Trypanosoma cruzi Sylvio X10 metacyclic trypomastigotes compared with epimastigotes (1 to 136 of 2188)

During metacyclogenesis in the insect hindgut, dividing epimastigotes become non-dividing metacyclic trypomastigotes that can invade mammalian cells. Both forms of the TcI strain Sylvio X10 came from axenic culture. The metacyclic forms were purified on DEAE-Sephadex from 12-day stationary cultures, and the epimastigotes were taken in logarithmic phase.

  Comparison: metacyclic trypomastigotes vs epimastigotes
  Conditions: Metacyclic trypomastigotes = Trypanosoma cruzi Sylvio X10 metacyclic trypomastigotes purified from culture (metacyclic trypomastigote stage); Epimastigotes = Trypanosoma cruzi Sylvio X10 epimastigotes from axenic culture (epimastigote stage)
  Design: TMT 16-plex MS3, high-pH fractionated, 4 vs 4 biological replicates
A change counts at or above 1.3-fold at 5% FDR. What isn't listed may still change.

Of 3384 proteins tested, 1100 were higher and 1088 lower in “Metacyclic trypomastigotes” than in “Epimastigotes”.

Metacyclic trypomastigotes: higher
  C4B63_49g216 Putative trans-sialidase, Group II [A0A2V2V635]: 91-fold, 4/4 agree, q=8e-07
  Q94798 Surface protein-1: 52-fold, 4/4 agree, q=2e-06
  C4B63_41g277 Putative trans-sialidase, Group II [A0A2V2V9R4]: 38-fold, 4/4 agree, q=3e-05
  ECC02_013532 Sialidase domain-containing protein [A0A7J6XI45]: 36-fold, 4/4 agree, q=1e-05
  TCDM_12147 Sialidase domain-containing protein [V5CYM4]: 23-fold, 4/4 agree, q=3e-06
  A0A0A7DWG6 82-kDa surface antigen: 23-fold, 4/4 agree, q=6e-06
  C4B63_305g1 Putative trans-sialidase, Group II [A0A2V2UJA7]: 22-fold, 4/4 agree, q=6e-07
  C4B63_2g309 non-specific serine/threonine protein kinase [A0A2V2W297]: 22-fold, 4/4 agree, q=7e-06
  C4B63_305g4 Putative trans-sialidase, Group II [A0A2V2UHZ5]: 21-fold, 4/4 agree, q=7e-07
  C4B63_29g223 Putative trans-sialidase, Group II [A0A2V2VBZ4]: 21-fold, 4/4 agree, q=2e-06
  C4B63_135g21 Cytochrome c peroxidase, mitochondrial [A0A2V2US39]: 16-fold, 4/4 agree, q=0.0001
  C4B63_14g12 adenylate cyclase [A0A2V2VQH8]: 14-fold, 4/4 agree, q=6e-06
  C4B63_1g44 Uncharacterized protein [A0A2V2W5Y5]: 14-fold, 4/4 agree, q=3e-05
  Q9BK50 Metaciclina III: 13-fold, 4/4 agree, q=0.0001
  ECC02_001677 Protein kinase domain-containing protein [A0A7J6YEW0]: 13-fold, 4/4 agree, q=3e-06
  C4B63_13g191 Uncharacterized protein [A0A2V2VNW6]: 13-fold, 4/4 agree, q=1e-05
  C4B63_116g3 Plasma membrane ATPase [A0A2V2UTL6]: 12-fold, 4/4 agree, q=2e-05
  Tc00.1047053506213.40 Leucine-rich repeat protein (LRRP) [Q4DC26]: 12-fold, 4/4 agree, q=4e-05
  C3747_126g141 Target of rapamycin (TOR) kinase 1 [A0A2V2WDF7]: 11-fold, 4/4 agree, q=6e-05
  Tc00.1047053507787.80 Paraflagellar rod component [Q4DHS3]: 11-fold, 4/4 agree, q=2e-05
  C4B63_11g64 Protein kinase domain-containing protein [A0A2V2VTB4]: 11-fold, 4/4 agree, q=7e-07
  C4B63_14g246 Putative microtubule-associated protein [A0A2V2VNZ1]: 10-fold, 4/4 agree, q=3e-05
  Tc00.1047053507915.10 Uncharacterized protein [Q4CM47]: 10-fold, 4/4 agree, q=3e-06
  ECC02_001470 Sialidase domain-containing protein [A0A7J6YFP7]: 9.4-fold, 4/4 agree, q=1e-05
  C4B63_97g37 Plasma membrane ATPase [A0A2V2UT82]: 9.3-fold, 4/4 agree, q=6e-06
  C4B63_4g433 EF-hand domain-containing protein [A0A2V2W1Q9]: 9.2-fold, 4/4 agree, q=0.0001
  C4B63_86g56 Putative glyceraldehyde-3-phosphate dehydrogenase [A0A2V2UY56]: 8.9-fold, 4/4 agree, q=3e-05
  C4B63_21g250 Putative leucine-rich repeat protein [A0A2V2VH41]: 8.8-fold, 4/4 agree, q=9e-05
  TCDM_04375 non-specific serine/threonine protein kinase [V5DHW8]: 8.8-fold, 4/4 agree, q=5e-06
  Tc00.1047053508231.174 GTPase activating protein [Q4DW58]: 8.1-fold, 4/4 agree, q=3e-05
  C4B63_212g16 Uncharacterized protein [A0A2V2UP74]: 8.1-fold, 4/4 agree, q=4e-05
  C4B63_116g14 Uncharacterized protein [A0A2V2UQF4]: 8.1-fold, 4/4 agree, q=5e-05
  C4B63_155g10 Putative trans-sialidase [A0A2V2UQT3]: 8.1-fold, 4/4 agree, q=5e-05
  MOQ_002385 Fibronectin type-III domain-containing protein [K2N3Y1]: 8-fold, 4/4 agree, q=2e-05
  C4B63_26g188 Prostaglandin F2alpha synthase [A0A2V2VDT1]: 8-fold, 4/4 agree, q=2e-05
  C4B63_216g34 Uncharacterized protein [A0A2V2UN02]: 8-fold, 4/4 agree, q=3e-05
  Q08661 Surface glycoprotein: 7.7-fold, 4/4 agree, q=7e-07
  TCDM_14300 Uncharacterized protein [V5B4H5]: 7.6-fold, 4/4 agree, q=2e-05
  C4B63_10g131 EF-hand domain-containing protein [A0A2V2VRM6]: 7.5-fold, 4/4 agree, q=1e-05
  Tc00.1047053508989.110 Uncharacterized protein [Q4DAD0]: 7.2-fold, 4/4 agree, q=4e-05
  C4B63_56g59 Leucine-rich repeat protein (LRRP) [A0A2V2UZH9]: 7.2-fold, 4/4 agree, q=0.0001
  C4B63_2g355 Nuclear protein [A0A2V2W236]: 7.2-fold, 4/4 agree, q=1e-05
  C4B63_232g21 Putative trans-sialidase, Group I [A0A2V2UMP8]: 7.1-fold, 4/4 agree, q=3e-05
  Tc00.1047053511805.20 Trichohyalin, putative [Q4CQV5]: 7-fold, 4/4 agree, q=3e-06
  TCDM_01445 p1/s1 nuclease [V5B8Z9]: 6.9-fold, 4/4 agree, q=1e-05
  C4B63_72g84 Uncharacterized protein [A0A2V2UWJ3]: 6.9-fold, 4/4 agree, q=2e-07
  TCDM_03454 Cilia- and flagella-associated protein 206 [V5BJ09]: 6.8-fold, 4/4 agree, q=3e-05
  G0Z1J9 Flagellum-adhesion glycoprotein: 6.8-fold, 4/4 agree, q=0.0002
  C4B63_32g46 Calpain-like cysteine peptidase [A0A2V2VFW5]: 6.8-fold, 4/4 agree, q=9e-06
  TCDM_09151 Uncharacterized protein [V5AQS8]: 6.6-fold, 4/4 agree, q=5e-05
  C4B63_26g278 Arginine kinase [A0A2V2VDD2]: 6.5-fold, 4/4 agree, q=1e-05
  TCDM_03354 Flagellar Member 5 [V5BNW7]: 6.4-fold, 4/4 agree, q=3e-05
  C3747_143g655c Uncharacterized protein [A0A2V2VHP9]: 6.4-fold, 4/4 agree, q=0.0001
  C4B63_17g171 adenylate cyclase [A0A2V2VKY5]: 6.4-fold, 4/4 agree, q=2e-05
  C4B63_26g201 Phosphodiesterase [A0A2V2VDJ7]: 6.4-fold, 4/4 agree, q=1e-05
  TCDM_00443 Uncharacterized protein [V5DTE8]: 6.3-fold, 4/4 agree, q=0.0001
  TCDM_09813 Trichohyalin-plectin-homology domain-containing protein [V5B8Z3]: 6-fold, 4/4 agree, q=2e-05
  C4B63_84g56 Surface membrane protein [A0A2V2UUR4]: 6-fold, 4/4 agree, q=0.0001
  C4B63_81g106 Chaperonin HSP60, mitochondrial [A0A2V2UV92]: 5.9-fold, 4/4 agree, q=8e-05
  ECC02_000833 EF-hand domain-containing protein [A0A7J6YGL8]: 5.9-fold, 4/4 agree, q=7e-05
  Tc00.1047053509789.50 Rab-like GTPase activating protein, putative [Q4CZS1]: 5.9-fold, 4/4 agree, q=5e-05
  C4B63_23g130 fumarate hydratase [A0A2V2VG58]: 5.8-fold, 4/4 agree, q=3e-06
  TCDM_05507 Uncharacterized protein [V5BIT6]: 5.7-fold, 4/4 agree, q=3e-05
  Tc00.1047053503459.10 Sperm microtubule inner protein 1 C-terminal domain-containing protein [Q4CMA4]: 5.7-fold, 4/4 agree, q=2e-06
  C4B63_38g80 Uncharacterized protein [A0A2V2V772]: 5.7-fold, 4/4 agree, q=7e-05
  C4B63_19g254 Putative copper-transporting ATPase-like protein [A0A2V2VKM8]: 5.6-fold, 4/4 agree, q=3e-05
  TCDM_02859 Radial spoke protein 3 [V5BUR3]: 5.6-fold, 4/4 agree, q=2e-06

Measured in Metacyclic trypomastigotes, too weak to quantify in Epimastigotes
  A0A1L3ITQ0 Surface antigen GP90: 4/4 replicates

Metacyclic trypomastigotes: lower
  C3747_35g244 CSD domain-containing protein [A0A2V2X0V5]: 54-fold, 2/2 agree, q=2e-06
  C3747_20g82 J domain-containing protein [A0A2V2X837]: 19-fold, 4/4 agree, q=3e-07
  C3747_171g46 60S ribosomal protein L7a [A0A2V2W5B1]: 16-fold, 4/4 agree, q=5e-06
  C3747_385g6 Uncharacterized protein [A0A2V2V0E2]: 14-fold, 4/4 agree, q=0.0002
  C4B63_133g44 Putative 60S ribosomal protein L14 [A0A2V2UPV0]: 13-fold, 4/4 agree, q=1e-05
  ECC02_004124 Cytochrome b5 heme-binding domain-containing protein [A0A7J6Y8A7]: 13-fold, 4/4 agree, q=1e-05
  C4B63_30g190 Putative 60S ribosomal protein L23a [A0A2V2VER9]: 13-fold, 4/4 agree, q=3e-05
  TCDM_01635 Nucleolar GTP-binding protein 1 [V5BYN7]: 13-fold, 4/4 agree, q=2e-05
  C3747_55g89 Nuclear RNA binding domain [A0A2V2WUW3]: 12-fold, 4/4 agree, q=6e-06
  C4B63_49g162 Putative 60S ribosomal protein L14 [A0A2V2V4S0]: 12-fold, 4/4 agree, q=2e-05
  C4B63_143g25 Putative 60S ribosomal protein L19 [A0A2V2UNZ9]: 11-fold, 4/4 agree, q=6e-06
  TCDM_07700 Calpain-like cysteine peptidase [V5D9Y2]: 11-fold, 3/3 agree, q=2e-05
  TCDM_07956 CHAT domain-containing protein [V5D9G5]: 9.9-fold, 4/4 agree, q=1e-05
  C4B63_340g16 Fatty acyl-CoA reductase [A0A2V2UH63]: 9.6-fold, 4/4 agree, q=3e-05
  MOQ_001105 60S ribosomal protein L7, putative [K2NLQ2]: 9.4-fold, 4/4 agree, q=3e-05
  TCDM_04953 Uncharacterized protein [V5AZY0]: 9.4-fold, 4/4 agree, q=2e-05
  Tc00.1047053508241.149 Cystathionine beta-synthase, putative [Q4DG20]: 9.4-fold, 4/4 agree, q=5e-05
  ECC02_009752 Uncharacterized protein [A0A7J6XT24]: 9-fold, 4/4 agree, q=2e-05
  Tc00.1047053508045.100 Primase C-terminal 2 domain-containing protein [Q4DIN6]: 8.7-fold, 4/4 agree, q=0.0001
  C4B63_39g350 Membrane-bound acid phosphatase 2 [A0A2V2V6L9]: 8.2-fold, 4/4 agree, q=2e-05
  C3747_120g134 Unconventional myosin [A0A2V2WBW0]: 8.2-fold, 4/4 agree, q=2e-06
  C4B63_53g146 Elongation factor 1 beta central acidic region eukaryote domain-containing protein [A0A2V2V753]: 8-fold, 4/4 agree, q=0.0001
  Tc00.1047053509671.80 60S ribosomal protein L5, putative [Q4CU61]: 7.7-fold, 4/4 agree, q=6e-07
  C3747_19g168 Putative 60S ribosomal protein L18 [A0A2V2XBF5]: 7.7-fold, 4/4 agree, q=1e-06
  Tc00.1047053506405.149 Ribosomal protein L21E (60S), putative [Q4DED2]: 7.6-fold, 4/4 agree, q=4e-06
  Tc00.1047053508649.5 Tryparedoxin peroxidase, putative [Q4CY92]: 7.6-fold, 2/2 agree, q=5e-05
  C4B63_9g387 Uncharacterized protein [A0A2V2VSN1]: 7.6-fold, 4/4 agree, q=2e-05
  TCDM_07114 Uncharacterized protein [V5BJT1]: 7.5-fold, 4/4 agree, q=5e-06
  C4B63_80g4 Unconventional myosin [A0A2V2UZ29]: 7.4-fold, 4/4 agree, q=4e-06
  ECC02_006724 Uncharacterized protein [A0A7J6Y2D2]: 7.4-fold, 4/4 agree, q=1e-05
  Tc00.1047053506817.30 Ribosomal protein L27, putative [Q4D604]: 7.3-fold, 4/4 agree, q=5e-05
  C4B63_28g148 Putative DnaJ chaperone protein [A0A2V2VCS8]: 7.3-fold, 4/4 agree, q=2e-05
  Tc00.1047053511291.90 40S ribosomal protein S13, putative [Q4DC38]: 7.2-fold, 4/4 agree, q=1e-06
  C3747_788g8 Putative heat shock protein 70 (Hsp70) [A0A2V2UIS2]: 7.2-fold, 4/4 agree, q=0.003
  C3747_63g37 Putative ribosomal protein L3 [A0A2V2WWX5]: 7.2-fold, 4/4 agree, q=2e-05
  MOQ_000609 Uncharacterized protein [K2NVY8]: 7.1-fold, 4/4 agree, q=0.0002
  C4B63_2g96 Double RNA binding domain protein 9 [A0A2V2W150]: 7-fold, 4/4 agree, q=0.0001
  C3747_1g681 Putative pre-rRNA-processing protein PNO1 [A0A2V2XN29]: 7-fold, 4/4 agree, q=3e-06
  C4B63_21g53 Putative RNA-binding protein [A0A2V2VGQ1]: 7-fold, 4/4 agree, q=0.0002
  C4B63_21g251 Uncharacterized protein [A0A2V2VGZ0]: 6.9-fold, 4/4 agree, q=2e-05
  C4B63_92g106 Phosphatidylinositol-4-phosphate 5-kinase-like protein [A0A2V2USV6]: 6.9-fold, 4/4 agree, q=6e-05
  Tc00.1047053508461.80 Prostaglandin F2alpha synthase [Q4E4V7]: 6.9-fold, 4/4 agree, q=7e-06
  C3747_146g13 Putative 60S ribosomal protein L13a [A0A2V2V926]: 6.8-fold, 4/4 agree, q=3e-05
  TCDM_07451 Uncharacterized protein [V5BIY9]: 6.7-fold, 4/4 agree, q=1e-05
  C3747_69g153 Nucleolar pre-ribosomal-associated protein 1 C-terminal domain-containing protein [A0A2V2WQA6]: 6.7-fold, 4/4 agree, q=9e-05
  TCDM_09282 Uncharacterized protein [V5AQC4]: 6.7-fold, 4/4 agree, q=3e-05
  ECC02_006638 40S ribosomal protein S7 [A0A7J6Y0R0]: 6.7-fold, 4/4 agree, q=2e-06
  TCDM_04138 Uncharacterized protein [V5DII0]: 6.6-fold, 4/4 agree, q=0.0002
  TCDM_00441 U3 small nucleolar RNA-associated protein 14 [V5BS61]: 6.6-fold, 4/4 agree, q=2e-05
  C3747_14g1823c Putative 60S acidic ribosomal protein P2 [Q6IWF5]: 6.3-fold, 4/4 agree, q=3e-05
  Tc00.1047053509719.40 Cytochrome P450, putative [Q4D7J7]: 6.3-fold, 4/4 agree, q=3e-05
  TCDM_05391 Elongation of fatty acids protein [V5BIX9]: 6.2-fold, 4/4 agree, q=3e-06
  C4B63_3g1116 Mitochondrial carrier protein [A0A2V2W2R0]: 6.1-fold, 4/4 agree, q=0.0001
  C4B63_293g10 Protein MAK16 homolog [A0A2V2UID2]: 6.1-fold, 4/4 agree, q=0.0002
  C3747_22g252 Translation initiation factor IF-2, mitochondrial [A0A2V2X763]: 6.1-fold, 4/4 agree, q=5e-05
  TCDM_14413 PA domain-containing protein [V5BWL6]: 6.1-fold, 4/4 agree, q=6e-05
  ECC02_005042 Elongation of fatty acids protein [A0A7J6Y637]: 6-fold, 4/4 agree, q=2e-05
  ECC02_012530 Hexosyltransferase [A0A7J6XK85]: 5.9-fold, 4/4 agree, q=3e-06
  ECC02_005043 Elongation of fatty acids protein [A0A7J6Y5A1]: 5.9-fold, 4/4 agree, q=2e-06
  TCDM_01153 C3H1-type domain-containing protein [V5DRN5]: 5.9-fold, 4/4 agree, q=0.0001
  TCDM_11325 Hexosyltransferase [V5B0Q8]: 5.8-fold, 4/4 agree, q=3e-05
  Tc00.1047053510885.30 Uncharacterized protein [Q4DP55]: 5.8-fold, 3/3 agree, q=0.0001
  ECC02_000733 Myosin motor domain-containing protein [A0A7J6YHW5]: 5.7-fold, 4/4 agree, q=0.0001
  TCDM_08875 Myosin heavy chain [V5BB96]: 5.7-fold, 4/4 agree, q=9e-06
  MOQ_008343 40S ribosomal protein S2, putative [K2LZ01]: 5.7-fold, 4/4 agree, q=4e-05
  C4B63_32g234 40S ribosomal protein S8 [A0A2V2VG33]: 5.7-fold, 4/4 agree, q=7e-06
  TCDM_08842 Calpain cysteine peptidase [V5BG02]: 5.6-fold, 4/4 agree, q=0.0009
  Tc00.1047053506559.470 Ribosomal protein L35A, putative [Q4E581]: 5.6-fold, 4/4 agree, q=0.0002

Known metacyclic markers rise: the 82-kDa surface antigen GP82 and several group II trans-sialidases of the same family. GP90 is detected only in the metacyclic forms. Many 60S ribosomal proteins fall, fitting the shift from a growing to a non-dividing stage. Part of this difference may reflect stationary compared with logarithmic culture.